Protein abundance in the human MCF-7 breast cancer cell line [1-265 of 7441]

MCF-7 is an oestrogen-receptor-positive human breast adenocarcinoma line of luminal epithelial character. Whole-cell lysate was digested and profiled without labels, and proteins were ranked by copy-number-like iBAQ values.

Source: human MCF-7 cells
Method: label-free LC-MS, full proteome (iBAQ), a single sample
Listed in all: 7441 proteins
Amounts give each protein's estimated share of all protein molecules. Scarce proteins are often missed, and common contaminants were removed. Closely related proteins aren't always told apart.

| gene | amount (%) |
| --- | --- |
| GAPDH | 1.8 |
| ACTB | 1.8 |
| PPIA | 1.8 |
| HSPB1 | 1.1 |
| S100A11 | 1.1 |
| HMGB1 | 0.94 |
| TUBB4B | 0.85 |
| ALDOA | 0.78 |
| RPS27A | 0.69 |
| PFN1 | 0.67 |
| HSP90AB1 | 0.66 |
| PRDX1 | 0.65 |
| HSPA8 | 0.63 |
| MIF | 0.57 |
| SUMO2 | 0.56 |
| PKM | 0.56 |
| HMGB2 | 0.56 |
| RPL35 | 0.56 |
| PRDX2 | 0.55 |
| TUBA1B | 0.53 |
| CFL1 | 0.52 |
| TPI1 | 0.51 |
| RPS14 | 0.48 |
| H1-4 | 0.44 |
| YWHAZ | 0.42 |
| LDHA | 0.41 |
| TAGLN2 | 0.4 |
| MDH2 | 0.39 |
| HSPE1 | 0.38 |
| RPS25 | 0.38 |
| RPL7A | 0.37 |
| HSPD1 | 0.37 |
| EEF1A1P5/EEF1A1 | 0.35 |
| GPI | 0.35 |
| RPL27 | 0.34 |
| RPL34 | 0.33 |
| EIF5A/EIF5A2 | 0.33 |
| H2AC14/H2AC12/H2AJ/… | 0.32 |
| RPS20 | 0.31 |
| PPIB | 0.31 |
| RPS21 | 0.3 |
| PGK1 | 0.3 |
| TXN | 0.3 |
| HMGB3 | 0.29 |
| ATP5F1B | 0.29 |
| NPM1 | 0.29 |
| RPL13 | 0.29 |
| TKT | 0.28 |
| EEF2 | 0.27 |
| RPSA | 0.27 |
| RAN | 0.27 |
| RPS11 | 0.27 |
| KRT8 | 0.27 |
| RPS15A | 0.26 |
| RPL14 | 0.26 |
| RPS27 | 0.26 |
| SNRPE | 0.26 |
| RPS13 | 0.26 |
| HSPA5 | 0.25 |
| RPS18 | 0.24 |
| RPL10A | 0.24 |
| FKBP1A | 0.24 |
| NME2 | 0.23 |
| HSP90AA1 | 0.23 |
| H1-5 | 0.23 |
| RPL38 | 0.23 |
| ATP5F1A | 0.23 |
| RPS19 | 0.22 |
| RPS3A | 0.22 |
| RPL36 | 0.22 |
| RPL4 | 0.22 |
| AHCY | 0.22 |
| RPS2 | 0.22 |
| PTMS | 0.22 |
| ENO1 | 0.22 |
| RPS4X | 0.21 |
| PTBP1 | 0.21 |
| RPL29 | 0.21 |
| CD9 | 0.21 |
| RPL18 | 0.21 |
| XRCC6 | 0.21 |
| CRABP2 | 0.21 |
| TBCA | 0.21 |
| RPL13A | 0.2 |
| HSPA1A | 0.2 |
| ANP32A | 0.2 |
| RPLP2 | 0.2 |
| RPL7 | 0.2 |
| RPL23A | 0.2 |
| HSPA9 | 0.2 |
| RPL19 | 0.2 |
| TUBB | 0.19 |
| RPS8 | 0.19 |
| RPL24 | 0.19 |
| H4C1 | 0.19 |
| RPL12 | 0.19 |
| RPL22 | 0.19 |
| YWHAE | 0.19 |
| PEBP1 | 0.19 |
| DBI | 0.18 |
| ANXA2/ANXA2P2 | 0.18 |
| APRT | 0.18 |
| RPS16 | 0.18 |
| RPL5 | 0.18 |
| NCL | 0.17 |
| NONO | 0.17 |
| EEF1G | 0.17 |
| HNRNPA1/HNRNPA1L2 | 0.17 |
| ARF1/ARF3 | 0.16 |
| RPL26 | 0.16 |
| EIF4A1 | 0.16 |
| RPS3 | 0.16 |
| LGALS1 | 0.16 |
| RPL30 | 0.16 |
| ATP5MK | 0.15 |
| RPS9 | 0.15 |
| HSP90B1 | 0.15 |
| RPL28 | 0.15 |
| HNRNPK | 0.15 |
| SFPQ | 0.15 |
| HNRNPA2B1 | 0.15 |
| RPS12 | 0.15 |
| YWHAG | 0.15 |
| PHGDH | 0.14 |
| FASN | 0.14 |
| PAICS | 0.14 |
| RPL6 | 0.14 |
| RPS6 | 0.14 |
| ETFB | 0.14 |
| CLIC1 | 0.14 |
| RPL35A | 0.14 |
| TRIM28 | 0.14 |
| GDI2 | 0.14 |
| STMN1 | 0.14 |
| CCT2 | 0.14 |
| RACK1 | 0.13 |
| RPLP0 | 0.13 |
| PCNA | 0.13 |
| H2BC4/H2BC12L/H2BC12 | 0.13 |
| CTSD | 0.13 |
| LSM3 | 0.13 |
| HNRNPD | 0.13 |
| PCBP2 | 0.13 |
| IDH2 | 0.13 |
| MTHFD1 | 0.13 |
| TALDO1 | 0.12 |
| S100A13 | 0.12 |
| NACA | 0.12 |
| RPL3 | 0.12 |
| ATP5F1EP2/ATP5F1E | 0.12 |
| RPL23 | 0.12 |
| SLC25A5 | 0.12 |
| ARPC4 | 0.12 |
| ANP32B | 0.12 |
| XRCC5 | 0.11 |
| CCT8 | 0.11 |
| SRSF3 | 0.11 |
| PGAM1 | 0.11 |
| RPS17 | 0.11 |
| YWHAQ | 0.11 |
| TMEM109 | 0.11 |
| SRSF2 | 0.11 |
| CKB | 0.11 |
| G6PD | 0.11 |
| CCT6A | 0.11 |
| PDIA3 | 0.11 |
| SERBP1 | 0.11 |
| PCBP1 | 0.11 |
| HNRNPU | 0.11 |
| RPL11 | 0.11 |
| CCT4 | 0.11 |
| HINT1 | 0.11 |
| SRP14 | 0.11 |
| P4HB | 0.11 |
| DLD | 0.11 |
| RPL31 | 0.11 |
| SLC3A2 | 0.11 |
| RPLP1 | 0.11 |
| RPL27A | 0.11 |
| PSMA4 | 0.1 |
| RAC1 | 0.1 |
| H1-0 | 0.1 |
| PA2G4 | 0.1 |
| REEP5 | 0.1 |
| SSBP1 | 0.1 |
| RPL37A | 0.1 |
| PSMA5 | 0.1 |
| HMGN1 | 0.1 |
| YWHAB | 0.1 |
| ILF2 | 0.1 |
| TMSB10 | 0.1 |
| BOLA2 | 0.1 |
| NUTF2 | 0.1 |
| CSTB | 0.1 |
| PDIA4 | 0.1 |
| TMA7 | 0.1 |
| UBE2N/UBE2NL | 0.1 |
| PRDX6 | 0.1 |
| FABP5 | 0.1 |
| KRT19 | 0.099 |
| RPL32 | 0.099 |
| GANAB | 0.099 |
| FKBP4 | 0.098 |
| RUVBL1 | 0.098 |
| KRT18 | 0.096 |
| RAB7A | 0.095 |
| RPL18A | 0.094 |
| SNRPD3 | 0.094 |
| BCAP31 | 0.092 |
| CCT7 | 0.092 |
| NPEPPS | 0.092 |
| RUVBL2 | 0.091 |
| TFRC | 0.091 |
| ANP32E | 0.091 |
| MTPN | 0.091 |
| CS | 0.091 |
| PABPC1/PABPC3 | 0.091 |
| PFDN1 | 0.091 |
| FUBP1 | 0.09 |
| ALDH7A1 | 0.09 |
| RPL36AL | 0.09 |
| PRKCSH | 0.089 |
| ISOC1 | 0.088 |
| ATP5PO | 0.088 |
| IMPDH2 | 0.087 |
| RPL21 | 0.086 |
| CTTN | 0.085 |
| PDIA6 | 0.085 |
| ERH | 0.085 |
| ATP5MG | 0.085 |
| UBE2L3 | 0.084 |
| MDH1 | 0.083 |
| ETFA | 0.083 |
| PFDN6 | 0.083 |
| HNRNPL | 0.083 |
| FAU | 0.083 |
| RPL8 | 0.083 |
| ST13/ST13P5 | 0.082 |
| SUB1 | 0.082 |
| GLO1 | 0.082 |
| H1-2 | 0.081 |
| ISOC2 | 0.081 |
| KPNB1 | 0.081 |
| SFN | 0.081 |
| MCM7 | 0.08 |
| PGD | 0.08 |
| CORO1A | 0.08 |
| PSMB5 | 0.08 |
| PHB2 | 0.079 |
| RAB5C | 0.079 |
| CCT3 | 0.079 |
| ACLY | 0.078 |
| PTGES3 | 0.078 |
| EIF3K | 0.078 |
| HNRNPH1 | 0.078 |
| CAPZB | 0.077 |
| NDUFA4 | 0.077 |
| GTF2I | 0.076 |
| CLTC | 0.076 |
| PPA1 | 0.076 |
| SOD1 | 0.075 |
| PSMA3 | 0.075 |
| EEF1D | 0.075 |
| RAB1A | 0.075 |
| UBE2I | 0.074 |

Alongside the usual glycolytic, cytoskeletal and ribosomal proteins, the small heat shock protein HSPB1 and the calcium-binding protein S100A11 rank near the very top.